Title: Cer 17:0;O2/24:0

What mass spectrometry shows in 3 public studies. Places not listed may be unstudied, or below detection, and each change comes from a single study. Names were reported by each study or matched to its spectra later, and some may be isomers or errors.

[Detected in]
  ear skin (Mus musculus)  2 studies
  whole body (Haemonchus contortus)  1 study

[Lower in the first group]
  Fads2 knockout vs wild type, in ear skin of 8-10 week old male C57BL/6J mice: 1.5-fold (n=3)
  Spade vs wild type at 4 weeks, in ear skin of mice at 4 weeks of age: 4.3-fold (n=3)
  Spade vs wild type at 8 weeks, in ear skin of mice at 8 weeks of age: 5.6-fold (n=4)
  Spade vs wild type at 10 weeks, in ear skin of mice at 10 weeks of age: 7.5-fold (n=3)